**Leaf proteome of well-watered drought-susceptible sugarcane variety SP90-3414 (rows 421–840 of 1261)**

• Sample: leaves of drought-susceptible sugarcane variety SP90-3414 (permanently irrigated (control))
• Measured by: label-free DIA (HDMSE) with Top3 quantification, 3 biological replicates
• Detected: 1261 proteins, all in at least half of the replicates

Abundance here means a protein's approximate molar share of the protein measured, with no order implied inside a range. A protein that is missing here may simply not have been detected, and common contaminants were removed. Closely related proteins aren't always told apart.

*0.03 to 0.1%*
Id	Protein name	Organism
SCACAM2044G06	glycine-rich rna-binding protein 2	
SCACLR1036F12	uncharacterized oxidoreductase at4g09670-like	
SCACLR1057G08	activator of 90 kda heat shock protein atpase	
SCACLR1127B10	40s ribosomal protein s21-like	
SCACLR1128A01	gtp-binding protein	
SCACSB1035E05	50s ribosomal protein l2	
SCACSB1121B10	af244692_1 glutathione s-transferase gst 27	
SCAGAD1074D07	electron carrier electron transporter iron ion binding protein	
SCAGAM2018H09	rhodanese-like domain containing protein	
SCAGFL1085C10	chloroplast lipocalin	
SCAGLB1069G08	14-3-3-like protein	
SCAGLR1021B05	alpha- -glucan protein synthase	
SCAGLR1021C06	40s ribosomal protein s11	
SCAGLR1043E06	phospholipase d alpha 1	
SCAGLR1043F02	70kda heat shock protein	
SCAGLR1043F11	ribosomal protein rps20	
SCAGLR2011G10	ob-fold nucleic acid binding domain containing protein	
SCAGLR2011H07	thioredoxin-like 4	
SCAGLR2018F12	peptide methionine sulfoxide reductase	
SCAGLR2026C06	4-methyl-5(b-hydroxyethyl)-thiazol monophosphate biosynthesis enzyme	
SCAGLR2026H05	proteasome subunit alpha type 5	
SCAGLR2033A03	suppressor of g2 allele of skp1	
SCAGLR2033A08	hypothetical protein SORBIDRAFT_07g009470	Sorghum bicolor
SCBFLR1039D09	ruvbl1 protein	
SCBFLR1083E01	glycosyl hydrolases family 38 expressed	
SCBFRT1070C04	nadph hc toxin reductase	
SCBFRZ2017C12	zeaxanthin epoxidase	
SCBFRZ2017H08	50s ribosomal protein l13	
SCBFST3133G05.b	uncharacterized protein LOC100275158	Zea mays
SCBGAM1093C11	hypothetical protein SORBIDRAFT_01g000240	Sorghum bicolor
SCBGFL5081F09	60s ribosomal protein l23a	
SCBGHR1061C01	nucleoside diphosphate kinase 4	
SCBGLR1002D03	proteasome subunit beta type 1	
SCBGLR1002F11	alpha 3 subunit of 20s proteasome	
SCBGLR1082H03	vacuolar atp synthase subunit g	
SCBGLR1096F04	acyl- -binding protein	
SCBGLR1117A05	ran-binding protein 1	
SCBGLR1117C04	aspartyl-trna synthetase	
SCCCAM2001F04	auxin-repressed kda protein	
SCCCCL2001D02.b	peroxidase 1 precursor	
SCCCCL3001B04.b	prolyl-trna synthetase -like	
SCCCCL3001C03	citrate synthase mitochondrial expressed	
SCCCCL3001F05	ru large subunit-binding protein subunit beta	
SCCCCL3002A09.b	alanine aminotransferase	
SCCCCL3003D04.b	elongation factor 2	
SCCCCL3003D06.b		
SCCCCL3003G05.b	60s ribosomal protein l13-2	
SCCCCL3004B08.b	peptide methionine sulfoxide reductase msrb	
SCCCCL3004H02.b	proliferation-associated protein 2g4	
SCCCCL3005E06.b	fructose-bisphosphate aldolase	
SCCCCL3005G07.b	heat shock cognate 90 kda	
SCCCCL3080B05	26s protease regulatory subunit 6a	
SCCCCL3080C04	60s ribosomal protein l6-like isoform 1	
SCCCCL3080E05	40s ribosomal protein s4	
SCCCCL3080E11	3-hydroxyisobutyryl-coenzyme a hydrolase	
SCCCCL3080H11	catalase isozyme b	
SCCCCL3120G07	heat shock cognate 70 kda protein 4-like isoform 1	
SCCCCL4001F10	thylakoid lumenal protein chloroplastic-like	
SCCCCL4002E08	adenine phosphoribosyltransferase 1	
SCCCCL4002H01	26s proteasome non-atpase regulatory subunit 4	
SCCCCL4004C09	hypothetical protein SORBIDRAFT_03g006650	Sorghum bicolor
SCCCCL4004C11	malate dehydrogenase	
SCCCCL4006H08	alcohol dehydrogenase 2	
SCCCCL4008F04	40s ribosomal protein s27	
SCCCCL4009B07	villin-2-like isoform 1	
SCCCCL4009F05	beta-d-xylosidase 4-like	
SCCCCL4011B08	2-isopropylmalate synthase b	
SCCCCL4011D07	glutathione s-transferase	
SCCCCL4011E03		
SCCCCL4011G09	14-3-3-like protein a	
SCCCCL4013G04	heat shock 70 kda protein 4	
SCCCCL4013H06	coproporphyrinogen iii oxidase	
SCCCCL4015B08	skp1-like protein 1a	
SCCCCL4017A09	nadp-specific isocitrate dehydrogenase	
SCCCCL5001D04	50s ribosomal protein l4	
SCCCCL7037A10	loc100282411 precursor	
SCCCFL3002G06	hsp20 alpha crystallin family protein	
SCCCFL5093B04	mar-binding filament-like protein 1-1-like	
SCCCHR1002F08	prolyl carboxypeptidase like protein precursor	
SCCCHR1004F09	copper transport protein atox1-like	
SCCCLB1001H03	unknown	Zea mays
SCCCLB1004H02	ubiquitin-activating enzyme e1 expressed	
SCCCLB1023F09	cathepsin b-like	
SCCCLB1025C04	nascent polypeptide-associated complex alpha subunit-like protein	
SCCCLB1C03G10	-dimethylmalate lyase-like isoform 1	
SCCCLR1001A05	sucrose synthase	
SCCCLR1001B07	atp synthase delta chain	
SCCCLR1001E03	apx4 - peroxisomal ascorbate peroxidase	
SCCCLR1001H01	40s ribosomal protein s18	
SCCCLR1022A05	mitochondrial-processing peptidase alpha subunit	
SCCCLR1024B08	threonine endopeptidase	
SCCCLR1024C10	endothelial differentiation-related factor 1	
SCCCLR1024E06	protein tolb-like	
SCCCLR1024E10	ketol-acid reductoisomerase	
SCCCLR1024G01	low quality protein: alanyl-trna synthetase-like	
SCCCLR1024H09	enoyl-acp reductase	
SCCCLR1048A09	60s ribosomal protein l5-1	
SCCCLR1048A10	60 ribosomal protein l14	
SCCCLR1048F07	histone h2a	
SCCCLR1065D09	phosphoribulokinase uridine kinase-like	
SCCCLR1065F02	aconitate cytoplasmic	
SCCCLR1065G03	26s protease regulatory subunit 7	
SCCCLR1066B02	40s ribosomal protein s6	
SCCCLR1066C11	ubiquitin-like protein smt3	
SCCCLR1066H09	alcohol dehydrogenase class 3	
SCCCLR1067D05	outer mitochondrial membrane protein porin	
SCCCLR1068B08	fiber protein fb19	
SCCCLR1068D10	endoplasmin precursor	
SCCCLR1069B04	glycyl-trna synthetase-like protein	
SCCCLR1069D03	uncharacterized protein LOC100278826	Zea mays
SCCCLR1070B07	kh domain containing protein	
SCCCLR1072G10	60s ribosomal protein l30	
SCCCLR1075E09	heat shock protein 90	
SCCCLR1076C03	ketol-acid chloroplastic-like	
SCCCLR1077D09	26s protease regulatory subunit 6b	
SCCCLR1079F10	chloroplast inner envelope expressed	
SCCCLR1C01B06	dj-1 family protein	
SCCCLR1C01D02	transcription factor expressed	
SCCCLR1C01F03	translational inhibitor protein	
SCCCLR1C01G03	adp-ribosylation expressed	
SCCCLR1C01G05	heterogeneous nuclear ribonucleoprotein a3	
SCCCLR1C02B03	beta 5 subunit of 20s proteasome	
SCCCLR1C03D02	splicing factor u2af 38 kda subunit	
SCCCLR1C03D07	salt gene product	
SCCCLR1C04G09	nadp-specific isocitrate dehydrogenase	
SCCCLR1C05G05	60s ribosomal protein l10a-1	
SCCCLR1C07F11	60s ribosomal protein l32	
SCCCLR1C10C03	eukaryotic translation initiation factor 3 subunit 1 35kda	
SCCCLR2001A12	minor allergen alt a 7	
SCCCLR2001E04	huntingtin-interacting protein k-like	
SCCCLR2001F09	40s ribosomal protein s3a	
SCCCLR2001G11	plastid-specific 30s ribosomal protein 1	
SCCCLR2001H09	thioredoxin h-type	
SCCCLR2002E05	60s ribosomal protein l7-2	
SCCCLR2002G02	d-3-phosphoglycerate dehydrogenase	
SCCCLR2003A04	allene oxide cyclase 4	
SCCCLR2004E03	60s ribosomal protein l23	
SCCCLR2C01A08	tubulin beta-7 expressed	
SCCCLR2C01B03	actin-depolymerizing factor 6	
SCCCLR2C01C12	protein phosphatase 2c isoform epsilon	
SCCCLR2C01F11	40s ribosomal protein s10	
SCCCRT1001H04	auxin-induced protein pcnt115	
SCCCRT1002F10	late-embryogenesis-abundant protein	
SCCCRT2001A05	heme oxygenase-1	
SCCCRT2001A12	uba and ubx domain-containing protein	
SCCCRZ1001C08	60s ribosomal protein l4	
SCCCRZ1001G03	glycine-rich rna-binding protein 2	
SCCCRZ1002E05	pyruvate cytosolic isozyme	
SCCCRZ1002F11	beta-tubulin r2242	
SCCCRZ1003A03	heat shock 70 kda protein	
SCCCRZ1003B04	rna-binding protein nova-1	
SCCCRZ1003F06	3-isopropylmalate dehydratase large subunit	
SCCCRZ1C01D04	t-complex protein 1 subunit beta	
SCCCRZ2001A01	chaperonin	
SCCCRZ2001G06	senescence-associated protein din1	
SCCCRZ2002A07	ras-related protein ric2	
SCCCRZ2002D10	40s ribosomal protein s8	
SCCCRZ2002F09	alpha-soluble nsf attachment protein	
SCCCRZ2C01E11		
SCCCRZ2C04B02	proteasome subunit beta type 6 precursor	
SCCCRZ2C04D08	gtp-binding nuclear protein ran-a1	
SCCCRZ3004G04	protein tolb-like	
SCCCSD1092C06	copper chaperone	
SCCCSD1094H05	cytochrome b5	
SCCCSD1095A07	30s ribosomal protein s9	
SCCCST1002F06	chlorophyll a-b binding protein 4	
SCCCST1002H09	pi starvation-induced protein	
SCCCST1006A11	glycine dehydrogenase	
SCCCST3006H01	asparate aminotransferase	
SCEPAM1024D04	elongation factor 1-gamma 3	
SCEPAM2013E06	hypothetical protein SORBIDRAFT_10g008280	Sorghum bicolor
SCEPCL6019E04	nadp-dependent malic enzyme	
SCEPCL6020A07	gtp-binding protein ptd004	
SCEPLB1041G09	proteasome subunit alpha type 1	
SCEPLB1044F03	vacuolar atp synthase subunit d 1	
SCEPLR1051F04	50s ribosomal protein l31	
SCEPRZ1008G07	hypothetical protein SORBIDRAFT_04g007950	Sorghum bicolor
SCEPRZ1009D06	unknown	Zea mays
SCEPRZ1009H12	thioredoxin peroxidase	
SCEPRZ1010A03	protein phosphatase 2a structural subunit	
SCEPRZ1010E07	i chain localization of the large subunit ribosomal proteins into a a cryo-em map of triticum aestivum translating 80s ribosome	
SCEPRZ1010G06	unknown	Zea mays
SCEPRZ3047F05	dihydrolipoamide s-acetyltransferase1	
SCEPRZ3087H07	nadh-ubiquinone oxidoreductase 75 kda subunit	
SCEQLR1007G11	ran gtpase activating protein	
SCEQLR1050E07	elongation factor 1-gamma 2	
SCEQLR1091F06	sorbitol dehydrogenase	
SCEQLR1092B06	rubredoxin family expressed	
SCEQLR1093F09	glycosyl hydrolase family 3 n terminal domain containing expressed	
SCEQLR1093H04	polyadenylate-binding protein 2	
SCEQRT1025D06	14-3-3-like protein	
SCEQRT1028C03	pathogenesis-related protein 1	
SCEQRT1029D09	glucose-6-phosphate isomerase	
SCEQRT2094B05	glycine-rich rna-binding protein 7	
SCEQRZ3093C12	ubiquitin-fold modifier 1 precursor	
SCEZAD1080A04	glycerate dehydrogenase-like	
SCEZAD1C01C10	fkbp-type peptidyl-prolyl cis-trans isomerase 4	
SCEZLB1006A05	tho complex subunit 4	
SCEZLB1009E05	proteasome alpha subunit	
SCEZLB1010A03	spermidine synthase 1	
SCEZLB1010E07	nadh ubiquinone oxidoreductase b22-like subunit	
SCEZLR1031E02	rna recognition motif family expressed	
SCEZLR1031E05	50s ribosomal protein l5	
SCEZLR1031G05	protein phosphatase 2c	
SCEZLR1052E12	uncharacterized protein LOC100279462	Zea mays
SCEZRZ1012A01	hypothetical protein SORBIDRAFT_06g013940	Sorghum bicolor
SCEZRZ1012F05	methylenetetrahydrofolate expressed	
SCEZRZ1014D04	pgr5-like protein chloroplastic-like	
SCEZRZ1015F05	26s proteasome regulatory subunit s2	
SCEZRZ3015E11	basic endochitinase c precursor	
SCEZRZ3017A05	dehydroascorbate reductase	
SCJFHR1C01B11	30s ribosomal protein s5	
SCJFLR1013A09	cysteine proteinase 1 precursor	
SCJFLR1013C03	atp synthase gamma chain	
SCJFLR1013D11	remorin-like isoform 1	
SCJFLR1013H10	udp-glucose dehydrogenase	
SCJFLR1035G04	pro-resilin precursor	
SCJFLR1073B06	thioredoxin h-type	
SCJFLR1074E06	hypothetical protein SORBIDRAFT_07g024400	Sorghum bicolor
SCJFLR1074H03	low molecular weight protein-tyrosine-phosphatase slr0328	
SCJFRT1005D01	d-3-phosphoglycerate dehydrogenase	
SCJFRT1007H07	af271894_1 lipoxygenase	
SCJFRT1060F07	uncharacterized protein LOC100276755	Zea mays
SCJFRZ1005F06		
SCJFRZ1006E06	beta-tubulin r2242	
SCJFRZ1007A10	betaine aldehyde dehydrogenase	
SCJFRZ1007B07	methyl-binding domain protein mbd115	
SCJFRZ2005C12	protein z	
SCJFRZ2010D05	proteasome subunit alpha type 7	
SCJFRZ2015C05	annexin d4-like	
SCJFRZ2025G07	ankyrin repeat domain-containing protein 2	
SCJFRZ2027B03	nadph-thioredoxin reductase	
SCJFRZ2027F12	probable 26s proteasome non-atpase regulatory subunit 7-like	
SCJFRZ2029D10	pyruvate cytosolic isozyme	
SCJFRZ2031H09	membrane steroid-binding protein 1	
SCJFST1011E01	hypothetical protein SORBIDRAFT_08g008360	Sorghum bicolor
SCJLAM1062A05	gp protein	
SCJLFL4100F04	ferredoxin- chloroplastic-like	
SCJLLB2080E05	thiol disulfide interchange protein txla	
SCJLLR1033A07	hydroxyacylglutathione hydrolase	
SCJLLR1054C07	mitochondrial-processing peptidase beta subunit	
SCJLLR1054C12	40s ribosomal protein s24	
SCJLLR1054E03	macrophage migration inhibitory factor	
SCJLLR1054G10	phospholipid hydroperoxide glutathione peroxidase 1	
SCJLLR1101A02	histone h2a variant 3	
SCJLLR1107G01	auxin-induced protein pcnt115	
SCJLRT1014H01	monodehydroascorbate reductase	
SCJLRZ1019E11	uncharacterized protein LOC100273241	Zea mays
SCJLRZ1021F11	50s ribosomal protein l18	
SCJLRZ1024H09	salt tolerance expressed	
SCJLRZ1027C05	dna-damage inducible protein	
SCJLST1027D09	glutathione s-transferase	
SCMCCL6052B08	ru large subunit-binding protein subunit alpha	
SCMCRT2104E07		
SCMCRT2105E06	glycine-rich rna binding protein	
SCMCSD2060D07	hypothetical protein SORBIDRAFT_03g042600	Sorghum bicolor
SCMCST1051F08	protein tyrosine expressed	
SCQGAM2030F10	hypothetical protein SORBIDRAFT_04g008450	Sorghum bicolor
SCQGLR1019C05	sap domain containing expressed	
SCQGLR1019D06	legumin-like protein	
SCQGLR1019G02	udp-glucose 6- expressed	
SCQGLR1062E09	26s proteasome non-atpase regulatory subunit 8	
SCQGLR1086B07	selenium binding protein	
SCQGLR1086H03	hsp20 alpha crystallin family protein	
SCQGLR2025H03	geranylgeranyl reductase	
SCQGRZ3012G04	kinesin like protein	
SCQSAM1032G05	seed maturation-like protein	
SCQSLB1049A06	cytochrome c oxidase subunit vb precursor	
SCQSLB1052B05	af218356_1vacuolar h+-atpase catalytic subunit	
SCQSLR1089E02	hypothetical protein SORBIDRAFT_04g001720	Sorghum bicolor
SCQSRT2031G03	set domain containing expressed	
SCQSST1036C05	hypothetical protein SORBIDRAFT_01g046560	Sorghum bicolor
SCQSST3114G03	shikimate kinase family protein	
SCQSST3115D10	hypothetical protein SORBIDRAFT_02g007280	Sorghum bicolor
SCRFLR1012B11	eukaryotic initiation factor 4f subunit p82-34 (eif- 4f p82-34)	
SCRFLR1012E03	isopentenyl pyrophosphate:dimethyllallyl pyrophosphate isomerase	
SCRFLR1012E06		
SCRFLR1012F09	peptidyl-prolyl cis-trans isomerase cyp19-4 precursor	
SCRFLR1012F12	caffeic acid 3-o-methyltransferase	
SCRFLR1034H12	50s ribosomal protein l6	
SCRFLR2038F04	heat shock 70 kda protein 4	
SCRLFL1011G08	40s ribosomal protein s17-4	
SCRLFL4108D12	60s acidic ribosomal protein p1	
SCRLLR1038C12	allene oxide cyclase 4	
SCRLLR1038D01	uracil phosphoribosyltransferase	
SCRLSB1041B09	nadp-dependent oxidoreductase p2	
SCRUFL1114B10.b	nadph-dependent reductase	
SCRUFL1119D04.b	nadp-dependent oxidoreductase p2	
SCRULB1059D03	hypothetical protein SORBIDRAFT_01g008610	Sorghum bicolor
SCRULB1060G07	prli-interacting factor l-like	
SCRULB1060G09	proline synthase co-transcribed bacterial homolog	
SCRURT2013B06	30s ribosomal protein s13	
SCRURZ3082D03	peptidyl-prolyl cis-trans chloroplast precursor	
SCRUSB1064E09		
SCSBAD1052A06	fk506 binding protein	
SCSBAD1054E09	peptidyl-prolyl cis-trans isomerase-like protein	
SCSBRZ3117C09		
SCSBST3096E12	sucrose phosphate phosphatase	
SCSBST3096H07	isoflavone reductase irl	
SCSBST3098G08	annexin p35	
SCSFAD1069H10		
SCSFAD1070E12	fructose- -bisphosphatase	
SCSFAD1111G01		
SCSFSB1106D06	nadp-dependent oxidoreductase p2	
SCSFST3077H01	chlorophyll a-b binding protein	
SCSGAM1095C10		
SCSGAM2079G03	hypothetical protein SORBIDRAFT_01g043250	Sorghum bicolor
SCSGAM2105D01	ubiquitin-activating enzyme e1 expressed	
SCSGFL1078A06.b	endoplasmin precursor	
SCSGFL4C03C08	disease resistance response protein 206	
SCSGLV1009H10.b	extracellular ribonuclease le precursor	
SCSGRT2062C02	thioredoxin m-type	
SCSGRT2062D07	loc100280824 precursor	
SCSGRT2066A01	fumarylacetoacetate hydrolase	
SCSGST1069F09	gibberellin receptor gid1l2	
SCUTAM2005C10	thiamine biosynthesis protein thic	
SCUTLR1015G10		
SCUTLR1058D06	hypothetical protein SORBIDRAFT_01g028650	Sorghum bicolor
SCUTLR2008B03	hypothetical protein SORBIDRAFT_09g026550	Sorghum bicolor
SCUTLR2023H05	r40g2 protein	
SCUTSB1030A07	thioredoxin-like 2	
SCUTSD1028A10	3-beta hydroxysteroid dehydrogenase isomerase family protein	
SCUTST3087G12	cytochrome b5	
SCUTST3128B03	harpin binding protein 1	
SCVPAM1057C12	uncharacterized protein LOC100274074	Zea mays
SCVPCL6038H06	heterogeneous nuclear ribonucleoprotein a3-like protein 2	
SCVPCL6041E09	leukotriene a-4 hydrolase	
SCVPCL6042C08	1-deoxy-d-xylulose 5-phosphate reductoisomerase	
SCVPCL6043F04	fumarylacetoacetate hydrolase domain-containing protein 1	
SCVPLB1020D03	peroxidase 12 precursor	
SCVPLB1020E07	elongation factor 1-alpha	
SCVPLR1028D03	rna binding protein rp120	
SCVPLR1028G12	pdi-like protein	
SCVPLR2005B02	thylakoid lumenal kda chloroplast precursor	
SCVPLR2012H07	soluble inorganic pyrophosphatase	
SCVPLR2019H10	proteasome subunit alpha type 3	
SCVPRT2083E01	grx_s16 - glutaredoxin subgroup ii	
SCVPRZ2042B04	protease candidate1	

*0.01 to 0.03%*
Gene or accession	Name
SCACLR2029B10	
SCACSD1015D03	hypothetical protein SORBIDRAFT_04g037030
SCACST3159E08	ferredoxin--nitrite reductase
SCAGLR1021H11	nadh-ubiquinone oxidoreductase 13 kda-b subunit
SCBFLR1026E04	glucose-6-phosphate 1-epimerase-like
SCBFLR1083D11	seryl-trna synthetase
SCBFSD1037F06	rieske domain containing expressed
SCCCCL1002A05.b	ubiquitin carboxyl-terminal hydrolase 6
SCCCCL3002B04.b	protein phosphatase 2c isoform epsilon
SCCCCL3120F02	t-complex protein 1 subunit zeta
SCCCCL4002F06	tryptophan synthase alpha
SCCCCL4015F02	5-methyltetrahydropteroyltriglutamate-homocysteine expressed
SCCCCL5002C02	isopenicillin n epimerase
SCCCLB1024B11	diaminopimelate decarboxylase
SCCCLR1024H05	adenine nucleotide translocator
SCCCLR1065B07	hsc70-interacting protein
SCCCLR1065E09	3-dehydroquinate synthase
SCCCLR1066A08	rh2 protein
SCCCLR1069E05	fiber protein fb19
SCCCLR1070F09	carbonyl reductase 3
SCCCLR1080A05	cytochrome c oxidase subunit
SCCCLR1C02B02	aconitate cytoplasmic
SCCCLR1C05F08	fumarate hydratase chloroplastic-like
SCCCLR1C07F01	act domain containing protein
SCCCLR1C07G05	tubulin alpha-1 chain
SCCCLR2002C10	60s ribosomal protein l19-like protein
SCCCLR2004H11	t-complex protein 1 theta chain
SCCCLR2C01H05	eukaryotic translation initiation factor 1a
SCCCLR2C03D05	superoxide dismutase 2
SCCCRT1002B11	jasmonate-induced protein
SCCCRZ1002B05	coatomer subunit delta
SCCCRZ2004A06	nadp-dependent glyceraldehyde-3-phosphate dehydrogenase
SCCCRZ2C03F12	tubulin alpha-3 chain
SCEPAM1015F11	n-acetyl-gamma-glutamyl-phosphate reductase
SCEPLB1043E09	rab gdp dissociation inhibitor alpha
SCEPLR1051C09	multidomain cystatin
SCEPRT2048D07	nad h-dependent oxidoreductase
SCEPRZ1009G03	40s ribosomal protein s2
SCEQLB1063E01	60s ribosomal protein l6
SCEQLR1050F11	hypothetical protein SORBIDRAFT_03g004340
SCEQRT2025G02	grx_s12 - glutaredoxin subgroup i
SCEZHR1049C07	50s ribosomal protein l29
SCEZLR1031G02	chlorophyll a-b binding protein 6a
SCJFLR1017B03	sex determination protein tasselseed-2
SCJFRZ2007C11	act domain containing protein
SCJFRZ2010B03	histone h1
SCJFRZ2028D05	esterase d
SCJFRZ2029D05	gda1 cd39 family protein
SCJFST1010G02	
SCJLLR1054C04	transcription factor apfi
SCJLLR1107G06	hypothetical protein SORBIDRAFT_02g035960
SCJLRZ1024A09	succinate dehydrogenase iron-protein subunit
SCMCST1055F02	lysyl-trna synthetase
SCQGLR1019B02	ferredoxin-sulfite reductase precursor
SCQGLR1062F08	
SCQGLR1062G12	ac026815_7 rna binding protein
SCQGLR2025D05	60s ribosomal protein l18a
SCQGRT1042A05	signal recognition particle 54 kda chloroplast expressed
SCQSHR1023H01	senescence-associated protein din1
SCRFHR1007E04	subtilisin-like proteinase
SCRFLB1054D10	hsp20 alpha crystallin family protein
SCRFLB1056D04	thioredoxin h-type 5
SCRFLR1012C07	60s ribosomal protein
SCRFLR1012D08	aldehyde dimeric nadp-preferring
SCRFLR1034A11	retinol dehydrogenase 12
SCRFLR1034F01	eukaryotic translation initiation factor 3 subunit 4
SCRLSB1041E06	nadh-plastoquinone oxidoreductase subunit i
SCRUFL4021D08	lachrymatory factor synthase
SCSBAM1085E11	proteasome subunit alpha type 3
SCSBHR1050F12	hypothetical protein SORBIDRAFT_06g029020
SCSBRZ3125A08	calreticulin-3 precursor
SCSFLV1045B05	nadh dehydrogenase i subunit n
SCUTLR1037E10	peptide methionine sulfoxide reductase msrb
SCUTLR1037F12	60s ribosomal protein l5-1
SCVPHR1095C06	cell death associated protein
SCVPHR1095C07	violaxanthin de-epoxidase
SCVPLR1028C10	ornithine carbamoyltransferase
SCVPRT2074E05	auxin-induced protein pcnt115
SCVPRT2075E07	c-1-tetrahydrofolate cytoplasmic
SCVPRT2075G12	glutamine synthetase
SCVPRZ2035G01	probable acetyltransferase nsi-like
SCVPRZ2037B11	dihydropyrimidine dehydrogenase